Title: Saccharopine dehydrogenase-like oxidoreductase (Sccpdh) in Rattus norvegicus [Q6AY30]

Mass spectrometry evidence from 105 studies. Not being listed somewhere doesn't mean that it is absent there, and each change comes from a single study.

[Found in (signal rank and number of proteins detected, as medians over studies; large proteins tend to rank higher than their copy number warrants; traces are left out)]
• testis | no. 150 of 3000 (4 studies, 110 to 180)
• cerebellar white matter | no. 320 of 4900 (1 study)
• cerebellum molecular layer | no. 400 of 5100 (1 study)
• medial prefrontal cortex | no. 400 of 4500 (1 study)
• frontal cortex | no. 460 of 5800 (2 studies, 300 to 620)
• kidney tubules | no. 500 of 5900 (1 study)
• medial amygdala | no. 480 of 4500 (1 study)
• heart ventricle | no. 360 of 2100 (1 study)
• nucleus accumbens | no. 610 of 5900 (2 studies, 450 to 780)
• cultured neuronal cells | no. 630 of 6300 (1 study)
• glomerulus | no. 670 of 6200 (1 study)
• spermatids | no. 570 of 4200 (1 study)
• spinal cord | no. 700 of 5500 (4 studies, 280 to 1100)
• R28 cells | no. 620 of 4200 (1 study)
• left ventricle | no. 700 of 5400 (1 study)
• right ventricle | no. 580 of 3200 (2 studies, 460 to 700)
• ependymal cells | no. 370 of 1100 (1 study)
• heart left ventricle | no. 640 of 3300 (4 studies, 590 to 970)
• brain | no. 640 of 3200 (9 studies, middle half 480 to 690)
• spermatocytes | no. 790 of 4300 (1 study)
• trigeminal ganglion | no. 850 of 4800 (1 study)
• lateral septum | no. 760 of 3800 (1 study)
• liver | no. 680 of 3000 (14 studies, middle half 450 to 740)
• left atrium | no. 930 of 5600 (1 study)
• right atrium | no. 940 of 5700 (1 study)
• kidney | no. 830 of 4000 (6 studies, 510 to 1000)
• neurointermediate lobe of pituitary | no. 1100 of 7400 (2 studies, 860 to 1400)
• neocortex | no. 810 of 3300 (1 study)
• INS-1 832/13 cells | no. 840 of 3200 (1 study)
• heart | no. 690 of 2100 (13 studies, middle half 560 to 920)
• primary hepatocytes | no. 700 of 2200 (1 study)
• PC12 cells | no. 910 of 3600 (1 study)
• Sertoli cells | no. 1000 of 4400 (1 study)
• muscle | no. 640 of 1400 (1 study)
• INS-1E cells | no. 1700 of 10000 (1 study)
• hippocampus | no. 1100 of 4400 (9 studies, middle half 990 to 1500)
• INS-1 cells | no. 1200 of 5000 (1 study)
• bone marrow mesenchymal stromal cells | no. 1500 of 7300 (1 study)
• lung | no. 1300 of 5100 (3 studies, 1300 to 1600)
• atrial cardiomyocytes | no. 1200 of 4400 (1 study)
• NR8383 cells | no. 1200 of 3700 (2 studies, 830 to 1500)
• spinal dorsal horn | no. 790 of 1700 (1 study)
• RCS cells | no. 1100 of 3400 (1 study)
• cerebral cortex | no. 1200 of 3900 (1 study)
• cardiomyocyte-neuron co-culture | no. 980 of 2500 (1 study)
• cortical neurons | no. 1200 of 3300 (2 studies, 1000 to 1300)
• oligodendrocyte precursor cells | no. 1300 of 3400 (1 study)
• ovary | no. 1100 of 2400 (1 study)
• skeletal muscle | no. 1100 of 2600 (2 studies, 940 to 1300)
• cardiomyocytes | no. 1300 of 3500 (4 studies, 420 to 1400)
• NR8383 macrophages | no. 830 of 1300 (1 study)
• primitive heart tube | no. 2000 of 7100 (1 study)
• C6 cells | no. 920 of 1300 (1 study)
• astrocytes | no. 1600 of 3700 (1 study)
• cochlea | no. 1200 of 2000 (1 study)
• submandibular gland | no. 1900 of 4700 (1 study)
• cardiac fibroblasts | no. 1600 of 2800 (1 study)
• spleen | no. 1600 of 2600 (1 study)
• heart primordium | no. 2700 of 7200 (1 study)

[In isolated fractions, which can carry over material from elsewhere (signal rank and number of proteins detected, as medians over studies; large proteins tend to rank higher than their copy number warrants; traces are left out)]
• frontal cortex, synaptosomes | no. 390 of 6700 (1 study)
• striatum, membranes | no. 260 of 2400 (1 study)
• prefrontal cortex, synaptosomes | no. 280 of 1800 (1 study)
• brain, synaptic vesicles | no. 410 of 3200 (1 study)
• liver, microsomes | no. 550 of 5400 (1 study)
• INS-1E cells, membranes | no. 840 of 9300 (1 study)
• spermatids, manchette | no. 360 of 1700 (1 study)
• hippocampus, synaptoneurosomes | no. 630 of 3800 (1 study)
• hippocampus, synaptosomes | no. 550 of 2100 (1 study)
• right ventricle, mitochondria | no. 600 of 2500 (1 study)
• cultured neurons, membranes | no. 590 of 2300 (1 study)
• L6 myoblasts, membranes | no. 1200 of 6200 (1 study)

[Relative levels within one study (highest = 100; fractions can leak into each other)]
• testis 100, liver 30, brain 27, heart 20, down to spleen 4
• testis 100, kidney 23, skeletal muscle 10, lung 8
• fractions of INS-1E cells: membranes 100, whole 42, nucleus 20

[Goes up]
• angiotumoroid (tumor cells plus microvascular fragments) vs microvascular fragment spheroid, in angiotumoroids of primary rat breast tumor cells co-cultured with adipose-derived microvascular fragments in low-attachment culture vs spheroids of rat adipose-derived microvascular fragments grown in low-attachment culture: 1.8× (n=4)
• 3 days of differentiation vs undifferentiated myoblasts, in membrane-enriched fraction of rat L6 myoblast cell line differentiated into myotubes: 1.3× (n=3)
• 7-day myotubes vs undifferentiated myoblasts, in membrane-enriched fraction of rat L6 myoblast cell line differentiated into myotubes: 1.5× (n=3)

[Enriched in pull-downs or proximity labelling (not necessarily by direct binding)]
• UV crosslinking vs no UV, after pacSph labelling, in streptavidin pull-downs of pacSph-labelled sphingolipid-protein complexes from Sgpl1-knockout rat Ins1E cells: 7.3× (n=4, technical repeats)

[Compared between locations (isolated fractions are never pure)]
• synaptic vesicle fraction vs synaptosome fraction, in Rattus norvegicus brain: 4.1× lower (n=3)
• membrane fraction vs total lysate, in Rattus norvegicus INS-1E cells: 1.9× higher (n=3)
• nucleus vs total lysate, in Rattus norvegicus INS-1E cells: 2.2× lower (n=3)
• kidney vs lung, in Rattus norvegicus: 3.1× higher (n=8, technical repeats)
• left atrium vs left ventricle, in heart tissue of rats: 1.7× lower (n=3)
• lung vs kidney, in Rattus norvegicus: 2.9× lower (n=4)
• skeletal muscle vs liver, both fresh frozen, in Rattus norvegicus: 2.1× lower (n=4)
• right atrium vs right ventricle, in heart tissue of rats: 1.7× lower (n=3)
• leg muscle vs kidney, in Rattus norvegicus: 2.1× lower (n=4)
• testis vs liver, both fresh frozen, in Rattus norvegicus: 3.8× higher (n=4)
• testis vs kidney, in Rattus norvegicus: 4.3× higher (n=4)

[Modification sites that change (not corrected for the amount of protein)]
• S215 phosphorylation (Q6AY30): aripiprazole vs untreated, in differentiated rat L6 myotubes: 2× higher (n=4)
• S215 phosphorylation (Q6AY30): hyperosmotic stress vs untreated, in differentiated rat L6 myotubes: 1.7× higher (n=3)